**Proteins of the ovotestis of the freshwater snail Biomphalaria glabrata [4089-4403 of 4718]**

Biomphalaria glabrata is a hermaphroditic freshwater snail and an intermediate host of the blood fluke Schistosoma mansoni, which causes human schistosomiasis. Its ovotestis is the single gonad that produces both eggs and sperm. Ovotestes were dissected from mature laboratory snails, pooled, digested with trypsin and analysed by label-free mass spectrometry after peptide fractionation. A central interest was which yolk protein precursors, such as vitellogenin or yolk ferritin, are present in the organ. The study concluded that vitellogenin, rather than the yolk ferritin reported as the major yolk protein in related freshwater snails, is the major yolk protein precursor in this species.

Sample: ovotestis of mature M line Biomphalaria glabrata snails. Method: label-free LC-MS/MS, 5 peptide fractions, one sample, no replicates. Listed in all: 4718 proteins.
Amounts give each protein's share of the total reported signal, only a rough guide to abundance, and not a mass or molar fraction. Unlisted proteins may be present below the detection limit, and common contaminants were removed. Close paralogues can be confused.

| Gene or accession | Name | Abundance (ppm) |
| --- | --- | --- |
| 106060175 | DHC_N1 domain-containing protein | 4.4 |
| 106063051 | FERM domain-containing protein | 4.4 |
| 106059250 | Tyrosine-protein kinase | 4.4 |
| 106072671 | Protein cereblon | 4.4 |
| A0A2C9JYZ4 | Glyco_tran_10_N domain-containing protein | 4.4 |
| A0A2C9JHN6 | Intraflagellar transport protein 52 homolog isoform X2 | 4.4 |
| A0A2C9JDB2 | Presenilin | 4.4 |
| A0A2C9LL73 | DAO domain-containing protein | 4.4 |
| 106057597 | Charged multivesicular body protein 2b-A-like | 4.4 |
| A0A2C9LAA0 | Glyco_hydro_65m domain-containing protein | 4.4 |
| 106069884 | ZP domain-containing protein | 4.4 |
| 106077756 | Calcineurin-like phosphoesterase domain-containing protein | 4.4 |
| A0A2C9KJK1 | Uncharacterized protein | 4.4 |
| 106054827 | START domain-containing protein | 4.4 |
| 106078011 | Uncharacterized protein | 4.4 |
| 106068641 | Phosducin domain-containing protein | 4.4 |
| A0A2C9K171 | Tyrosine-protein phosphatase domain-containing protein | 4.4 |
| 106057608 | Protein N-terminal asparagine amidohydrolase | 4.4 |
| 106058237 | DNA helicase | 4.3 |
| 106077301 | FYVE-type domain-containing protein | 4.3 |
| 106054527 | ABC transporter domain-containing protein | 4.3 |
| 106053275 | PRKCSH domain-containing protein | 4.3 |
| 106056678 | Tryptophan 2,3-dioxygenase | 4.3 |
| A0A2C9L1Z7 | Outer dynein arm-docking complex subunit 4 | 4.3 |
| 106068316 | Uncharacterized protein | 4.3 |
| 106079490 | Glutamyl-tRNA(Gln) amidotransferase subunit B, mitochondrial | 4.3 |
| 106057622 | SR-related and CTD-associated factor 4-like | 4.3 |
| 106070801 | Phosphoinositide phospholipase C | 4.3 |
| 106067980 | Cux N-terminal domain-containing protein | 4.3 |
| 106069058 | FAD dependent oxidoreductase domain-containing protein | 4.3 |
| A0A2C9JPZ5 | Metalloendopeptidase | 4.3 |
| 106053856 | S-adenosyl-L-homocysteine hydrolase NAD binding domain-containing protein | 4.3 |
| 106061641 | F-box domain-containing protein | 4.3 |
| 106079649 | RAD50-interacting protein 1 | 4.3 |
| F8J2H5 | Signal transducer and activator of transcription | 4.3 |
| A0A2C9K423 | Ricin B-type lectin domain-containing protein | 4.3 |
| A0A2C9LSP6 | AIG1-type G domain-containing protein | 4.2 |
| 106070641 | SAP domain-containing protein | 4.2 |
| 106073271 | Phosphoserine aminotransferase | 4.2 |
| 106064364 | Nudix hydrolase domain-containing protein | 4.2 |
| 106058926 | 5-formyltetrahydrofolate cyclo-ligase | 4.2 |
| 106076436 | HECT domain-containing protein | 4.2 |
| 106052688 | DUF5050 domain-containing protein | 4.2 |
| A0A2C9JIQ9 | CID domain-containing protein | 4.2 |
| 106068669 | N_BRCA1_IG domain-containing protein | 4.2 |
| 106053272 | Glutamate dehydrogenase (NAD(P)(+)) | 4.2 |
| A0A2C9JV67 | Bis(5-adenosyl)-triphosphatase | 4.2 |
| 106068812 | Protein kinase domain-containing protein | 4.2 |
| A0A2C9K5H8 | C-mannosyltransferase DPY19L3 | 4.2 |
| 106072593 | Kinesin-associated protein 3 | 4.2 |
| 106078148 | Uncharacterized protein | 4.2 |
| 106059082 | CobW/HypB/UreG nucleotide-binding domain-containing protein | 4.2 |
| 106055134 | Down syndrome critical region protein 3 | 4.2 |
| 106057680 | Rhodanese domain-containing protein | 4.2 |
| A0A2C9JHH6 | Bardet-Biedl syndrome 7 protein homolog | 4.2 |
| A0A2C9JZD7 | Peptidase S1 domain-containing protein | 4.2 |
| 106069134 | Uncharacterized protein | 4.2 |
| 106058459 | Uncharacterized protein | 4.2 |
| A0A2C9JS24 | Retinol dehydrogenase 16-like isoform X2 | 4.2 |
| 106064559 | CUB domain-containing protein | 4.2 |
| A0A2C9LNN3 | Death domain-containing protein | 4.2 |
| 106063432 | Poly [ADP-ribose] polymerase | 4.2 |
| 106057631 | E3 ubiquitin-protein ligase listerin | 4.1 |
| 106061861 | Beta-1,4-galactosyltransferase | 4.1 |
| 106066444 | Poly [ADP-ribose] polymerase | 4.1 |
| 106074852 | ABC-2 type transporter domain-containing protein | 4.1 |
| 106063151 | CCDC22 coiled-coil domain-containing protein | 4.1 |
| 106066169 | BtpA family membrane complex biogenesis protein | 4.1 |
| 106073553 | ABC transporter domain-containing protein | 4.1 |
| 106079912 | Protein FAM221B | 4.1 |
| 106068416 | EF-hand domain-containing protein | 4.1 |
| 106066932 | La ribonucleoprotein domain family member 7 | 4.1 |
| A0A2C9K5Q9 | WD_REPEATS_REGION domain-containing protein | 4.1 |
| 106056264 | Uncharacterized protein | 4.1 |
| A0A2C9JHP7 | CCR4-NOT transcription complex subunit 3 | 4.1 |
| 106054549 | WD_REPEATS_REGION domain-containing protein | 4.1 |
| 106067631 | ZnF_CDGSH domain-containing protein | 4.1 |
| A0A2C9JTW6 | CH_2 domain-containing protein | 4.1 |
| 106057558 | Palmitoyltransferase | 4.1 |
| 106065049 | Symplekin | 4.1 |
| 106056772 | Uncharacterized protein LOC106056772 | 4.1 |
| 106055219 | Conserved oligomeric Golgi complex subunit 8 | 4.1 |
| 106067918 | Phospholysine phosphohistidine inorganic pyrophosphate phosphatase | 4 |
| A0A2C9K7S2 | Serine/threonine protein phosphatase 2A regulatory subunit | 4 |
| 106075356 | Protein-tyrosine-phosphatase | 4 |
| 106066766 | Ubiquinone biosynthesis protein COQ4 homolog, mitochondrial | 4 |
| 106061440 | t-SNARE coiled-coil homology domain-containing protein | 4 |
| 106074781 | Aminotran_1_2 domain-containing protein | 4 |
| 106063715 | Protein-L-isoaspartate O-methyltransferase domain-containing protein | 4 |
| ND1 | NADH-ubiquinone oxidoreductase chain 1 | 4 |
| 106064134 | Beta-lactamase domain-containing protein | 4 |
| 106063076 | MYND-type domain-containing protein | 4 |
| 106060854 | Large ribosomal subunit protein uL13m | 4 |
| A0A2C9JWY2 | Aryl hydrocarbon receptor nuclear translocator homolog isoform X3 | 4 |
| 106058537 | HP domain-containing protein | 4 |
| 106054601 | Pericentrin/AKAP-450 centrosomal targeting domain-containing protein | 4 |
| A0A2C9K0M0 | Phosphatidylinositol 4,5-bisphosphate 3-kinase catalytic subunit | 4 |
| A0A2C9KJD9 | B30.2/SPRY domain-containing protein | 4 |
| 106064009 | Rieske domain-containing protein | 4 |
| 106069745 | C-Maf-inducing protein | 4 |
| 106079208 | Glycosyl hydrolases family 39 N-terminal catalytic domain-containing protein | 4 |
| 106071239 | TPR_REGION domain-containing protein | 4 |
| 106061392 | F-box/SPRY domain-containing protein 1 | 4 |
| 106080006 | Protein phosphatase 1 regulatory subunit 32 | 4 |
| 106071773 | Crooked neck-like protein 1 | 4 |
| 106062387 | Mevalonate kinase | 4 |
| Q86H06 | FREP3-Fbg7 | 4 |
| 106079728 | Heat shock protein 70 | 4 |
| 106056296 | Kynureninase | 4 |
| 106052096 | SRCR domain-containing protein | 4 |
| 106053280 | Uncharacterized protein | 4 |
| 106054031 | DUF4201 domain-containing protein | 3.9 |
| A0A2C9K084 | Pre-mRNA-processing factor 40 homolog B | 3.9 |
| 106076847 | Protein kinase domain-containing protein | 3.9 |
| 106066494 | Gfo/Idh/MocA-like oxidoreductase N-terminal domain-containing protein | 3.9 |
| 106058539 | MFS domain-containing protein | 3.9 |
| 106051324 | EF-hand domain-containing protein | 3.9 |
| 106055411 | RNA helicase | 3.9 |
| 106052985 | GSAP-16 domain-containing protein | 3.9 |
| 106051284 | Interleukin-1 receptor-associated kinase 1-binding protein 1 | 3.9 |
| 106051196 | Amidophosphoribosyltransferase | 3.9 |
| 106073304 | Calcineurin-like phosphoesterase domain-containing protein | 3.9 |
| 106068239 | Pre-mRNA-splicing regulator WTAP | 3.9 |
| 106076856 | Exportin-4 | 3.9 |
| A0A2C9KHT7 | PAT1 domain-containing protein | 3.8 |
| 106065068 | Cell division control protein 42 homolog | 3.8 |
| 106065826 | Histone acetyltransferase type B catalytic subunit | 3.8 |
| 106059299 | Myotubularin phosphatase domain-containing protein | 3.8 |
| 106071338 | Inositol hexakisphosphate and diphosphoinositol-pentakisphosphate kinase | 3.8 |
| 106075977 | VPS37 C-terminal domain-containing protein | 3.8 |
| 106061298 | Exocyst complex component EXOC6/Sec15 N-terminal domain-containing protein | 3.8 |
| A0A2C9KWZ5 | Component of oligomeric Golgi complex 3 | 3.8 |
| 106065282 | Uncharacterized protein LOC106065282 isoform X2 | 3.8 |
| 106078274 | Uncharacterized protein | 3.8 |
| A0A2C9JCF1 | TRASH domain-containing protein | 3.8 |
| 106075823 | CRAL-TRIO domain-containing protein | 3.8 |
| 106068051 | UBX domain-containing protein | 3.8 |
| 106074206 | Cadherin domain-containing protein | 3.8 |
| 106074737 | Protein zer-1 homolog-like C-terminal domain-containing protein | 3.8 |
| 106054309 | Protein-tyrosine sulfotransferase | 3.8 |
| 106079611 | RING-type domain-containing protein | 3.8 |
| 106055354 | DNA-directed RNA polymerase subunit | 3.8 |
| A0A2C9K0Q3 | ABC transporter domain-containing protein | 3.7 |
| 106079931 | Fibronectin type-III domain-containing protein | 3.7 |
| A0A2C9JMY3 | Mitogen-activated protein kinase kinase kinase | 3.7 |
| 106055036 | EGF-like domain-containing protein | 3.7 |
| 106058448 | YTH domain-containing protein | 3.7 |
| 106057780 | Ig-like domain-containing protein | 3.7 |
| A0A2C9L192 | Dynactin subunit 3-like isoform X2 | 3.7 |
| 106073563 | Uncharacterized protein | 3.7 |
| 106071030 | Fam20C domain-containing protein | 3.7 |
| 106079914 | Vacuolar protein sorting-associated protein 33B | 3.7 |
| A0A2C9KIZ3 | Uncharacterized protein | 3.7 |
| 106079086 | NIDO domain-containing protein | 3.7 |
| A0A2C9JNN7 | ApeC domain-containing protein | 3.7 |
| A0A2C9L8J8 | Uncharacterized protein | 3.7 |
| A0A2C9MAK8 | PDZ domain-containing protein | 3.7 |
| 106061776 | Peptidase M12B domain-containing protein | 3.7 |
| 106073620 | Ubiquitinyl hydrolase 1 | 3.7 |
| 106050297 | TATA-binding protein-associated factor 172-like | 3.7 |
| A0A2C9JS00 | Protein kinase domain-containing protein | 3.7 |
| 106074898 | TLC domain-containing protein | 3.7 |
| 106063692 | Fucolectin tachylectin-4 pentraxin-1 domain-containing protein | 3.7 |
| A0A2C9M7M3 | Protein-tyrosine-phosphatase | 3.7 |
| 106055148 | Uncharacterized protein | 3.7 |
| A0A2C9KC22 | Zinc transporter 2-like | 3.6 |
| 106064747 | Uncharacterized protein | 3.6 |
| 106055765 | Cytoplasmic protein NCK2-like | 3.6 |
| 106054259 | LIM zinc-binding domain-containing protein | 3.6 |
| 106054329 | IC97/Casc1 N-terminal domain-containing protein | 3.6 |
| 106050663 | Renin receptor | 3.6 |
| A0A2C9LRL9 | Cadherin domain-containing protein | 3.6 |
| A0A2C9M5T1 | Methyltranfer_dom domain-containing protein | 3.6 |
| 106062074 | Uncharacterized protein | 3.6 |
| 106051620 | SMC_N domain-containing protein | 3.6 |
| 106076225 | Kinesin motor domain-containing protein | 3.6 |
| 106056160 | VPS37 C-terminal domain-containing protein | 3.6 |
| 106051471 | Gamma-tubulin complex component | 3.6 |
| 106074229 | THO complex subunit 2 | 3.6 |
| 106050720 | C-factor | 3.6 |
| 106051381 | WD_REPEATS_REGION domain-containing protein | 3.6 |
| 106074199 | SMC hinge domain-containing protein | 3.6 |
| A0A2C9KA14 | Anoctamin | 3.6 |
| 106057275 | EGF-like domain-containing protein | 3.6 |
| 106056899 | Ran-binding protein 9-like | 3.6 |
| 106075972 | Uncharacterized protein | 3.6 |
| 106076014 | Actin | 3.6 |
| 106063172 | AAA domain-containing protein | 3.5 |
| A0A2C9M8L3 | P4Hc domain-containing protein | 3.5 |
| 106073989 | Usp domain-containing protein | 3.5 |
| A0A2C9KDN0 | ABC-type glutathione-S-conjugate transporter | 3.5 |
| 106074589 | Cytochrome P450 | 3.5 |
| A0A2C9MA22 | Uncharacterized protein | 3.5 |
| 106079226 | Charged multivesicular body protein 5 | 3.5 |
| 106051508 | Sulfhydryl oxidase | 3.5 |
| 106054408 | SAM domain-containing protein | 3.5 |
| 106051040 | Cytochrome P450 | 3.5 |
| 106064335 | Cyanocobalamin reductase (cyanide-eliminating) | 3.5 |
| 106066566 | Erythroid differentiation-related factor 1 | 3.5 |
| A0A2C9K0D7 | Double-strand-break repair protein rad21 homolog isoform X2 | 3.5 |
| 106054303 | CUE domain-containing protein | 3.5 |
| 106079042 | CAP10 domain-containing protein | 3.5 |
| 106079750 | Uncharacterized protein | 3.5 |
| A0A2C9JQY1 | N-acetyltransferase domain-containing protein | 3.5 |
| A0A2C9KS91 | Peptidase_C98 domain-containing protein | 3.5 |
| 106065807 | Carboxylic ester hydrolase | 3.5 |
| 106057460 | FAD-binding PCMH-type domain-containing protein | 3.5 |
| A0A2C9JY79 | Usp domain-containing protein | 3.4 |
| 106053292 | Hexosyltransferase | 3.4 |
| 106066115 | inositol-phosphate phosphatase | 3.4 |
| 106059804 | DUF389 domain-containing protein | 3.4 |
| 106057215 | N-alpha-acetyltransferase 40 | 3.4 |
| A0A2C9L4T2 | Tyrosine-protein phosphatase domain-containing protein | 3.4 |
| 106052613 | TPR_REGION domain-containing protein | 3.4 |
| 106078634 | Uncharacterized protein | 3.4 |
| A0A2C9KTT4 | Phosphoinositide phospholipase C | 3.4 |
| A0A2C9K8Y0 | Phosphodiesterase | 3.4 |
| 106052166 | Poly [ADP-ribose] polymerase | 3.4 |
| 106054937 | JmjC domain-containing protein | 3.4 |
| A0A2C9LHC0 | Dynein heavy chain tail domain-containing protein | 3.4 |
| 106057980 | Carboxypeptidase | 3.4 |
| 106070482 | ZZ-type domain-containing protein | 3.3 |
| 106050942 | VWFA domain-containing protein | 3.3 |
| 106076215 | Zinc-hook domain-containing protein | 3.3 |
| A0A2C9JZV4 | GDNF/GAS1 domain-containing protein | 3.3 |
| 106072378 | WD_REPEATS_REGION domain-containing protein | 3.3 |
| 106062168 | DNA polymerase subunit gamma-2, mitochondrial | 3.3 |
| 106054762 | F-box domain-containing protein | 3.3 |
| 106057957 | N-acetyltransferase domain-containing protein | 3.3 |
| 106056595 | Peptidase M24 domain-containing protein | 3.3 |
| 106054283 | Uncharacterized protein LOC106054283 | 3.3 |
| 106066103 | Anion exchange protein | 3.3 |
| 106052782 | Golgi apparatus membrane protein TVP23 homolog | 3.3 |
| 106071971 | Alpha-glucosidase | 3.3 |
| 106057020 | SAM domain-containing protein | 3.3 |
| 106058293 | Peptidyl-prolyl cis-trans isomerase | 3.3 |
| 106053511 | Tr-type G domain-containing protein | 3.3 |
| A0A2C9K1T6 | Granulin-like protein | 3.3 |
| 106064052 | Uncharacterized protein | 3.3 |
| 106072100 | Ras GTPase-activating protein 1 | 3.3 |
| 106062242 | DHC_N1 domain-containing protein | 3.3 |
| 106051671 | Uncharacterized protein LOC106051671 isoform X1 | 3.3 |
| 106079572 | 28S ribosomal protein S2, mitochondrial | 3.3 |
| 106070967 | F-box domain-containing protein | 3.2 |
| A0A2C9JQ20 | Intraflagellar transport protein 57 homolog | 3.2 |
| 106053831 | Protein CLP1 homolog | 3.2 |
| 106068907 | WD_REPEATS_REGION domain-containing protein | 3.2 |
| 106055130 | FGGY_N domain-containing protein | 3.2 |
| 106052202 | Uncharacterized protein | 3.2 |
| 106073236 | CABIT domain-containing protein | 3.2 |
| 106061854 | AAA+ ATPase domain-containing protein | 3.2 |
| 106064891 | FA_desaturase domain-containing protein | 3.2 |
| 106056425 | Beta-1,4-galactosyltransferase | 3.2 |
| 106080023 | CCR4-NOT transcription complex subunit 11 | 3.2 |
| A0A2C9M5C0 | Calpain catalytic domain-containing protein | 3.2 |
| 106055388 | Uncharacterized protein LOC106055388 isoform X1 | 3.2 |
| 106055451 | DNA-directed RNA polymerase III subunit RPC6 | 3.2 |
| 106073208 | Small ribosomal subunit protein uS12m | 3.2 |
| 106057144 | Inactive pantothenic acid kinase 4 | 3.1 |
| 106059372 | Glyco_hydro81C domain-containing protein | 3.1 |
| 106051134 | Solute carrier family 25 member 40 | 3.1 |
| 106061242 | Protein MAK10 homolog | 3.1 |
| 106074939 | Phospholipid-transporting ATPase | 3.1 |
| 106054273 | Uncharacterized protein | 3.1 |
| 106056808 | Kinesin-like protein | 3.1 |
| 106071963 | Uncharacterized protein | 3.1 |
| A0A2C9LXX6 | CUB domain-containing protein | 3.1 |
| 106066273 | N(6)-adenosine-methyltransferase non-catalytic subunit METTL14 | 3.1 |
| 106059379 | Cu2_monoox_C domain-containing protein | 3.1 |
| 106071888 | RING-type E3 ubiquitin transferase | 3.1 |
| A0A2C9L2I0 | CP-type G domain-containing protein | 3.1 |
| 106058447 | ESCRT-II complex subunit VPS25 | 3.1 |
| 106072435 | Sodium/glucose cotransporter | 3.1 |
| 106071055 | Cyclic nucleotide-binding domain-containing protein | 3.1 |
| 106078817 | ABC-2 type transporter transmembrane domain-containing protein | 3.1 |
| A0A2C9JLX0 | Palmitoyltransferase | 3.1 |
| 106056460 | Methyltransf_11 domain-containing protein | 3.1 |
| 106077795 | GPI inositol-deacylase | 3.1 |
| A0A2C9KWF1 | DUSP domain-containing protein | 3.1 |
| 106066956 | Ubiquitin-like domain-containing protein | 3.1 |
| 106066422 | Calponin-homology (CH) domain-containing protein | 3.1 |
| 106053814 | LIM zinc-binding domain-containing protein | 3.1 |
| A0A2C9KCD0 | E3 ubiquitin-protein ligase | 3.1 |
| 106072752 | DEP domain-containing protein | 3 |
| 106067745 | Uncharacterized protein | 3 |
| 106052298 | Phosphomevalonate kinase | 3 |
| A0A2C9LNP7 | Protein kinase domain-containing protein | 3 |
| A0A2C9JK36 | NTP_transferase domain-containing protein | 3 |
| 106054942 | Cyclin-dependent kinase 2-associated protein 2-like | 3 |
| A0A2C9JF63 | Calponin-homology (CH) domain-containing protein | 3 |
| 106055142 | PH domain-containing protein | 3 |
| 106056239 | Large ribosomal subunit protein bL12m | 3 |
| A0A2C9JFC5 | Uncharacterized protein | 3 |
| A0A2C9LHF4 | Uncharacterized protein | 3 |
| 106064396 | Actin-related protein 8 | 3 |
| 106061415 | PNK FHA domain-containing protein | 3 |
| A0A2C9JDS6 | Cytochrome P450 | 3 |
| A0A2C9K6G6 | DUF4201 domain-containing protein | 3 |
| 106050177 | AIG1-type G domain-containing protein | 3 |
| 106059390 | RAB3GAP2_C domain-containing protein | 3 |
| 106073222 | Gelsolin-like domain-containing protein | 3 |
| 106074325 | RRM domain-containing protein | 3 |
| A0A2C9M3W4 | ATP receptor | 2.9 |
| E6Y9Q0 | Leucine-rich repeat-like protein | 2.9 |
| 106073816 | DUF19 domain-containing protein | 2.9 |
| A0A2C9L2Z9 | RNA (guanine-9-)-methyltransferase domain-containing protein 1 | 2.9 |
| A0A2C9KWC8 | NTF2 domain-containing protein | 2.9 |
| 106078666 | RING-Gid-type domain-containing protein | 2.9 |
| 106059602 | Testis-expressed protein 47-like | 2.9 |
| 106056038 | Uncharacterized protein | 2.9 |
| A0A2C9JV86 | Phosphoinositide 5-phosphatase | 2.9 |
| 106056634 | TACC_C domain-containing protein | 2.9 |
| 106057287 | Cilia- and flagella-associated protein 157 | 2.9 |
| A0A2C9K9U3 | Receptor protein-tyrosine kinase | 2.9 |
| A0A2C9LWV5 | Cation-dependent mannose-6-phosphate receptor | 2.9 |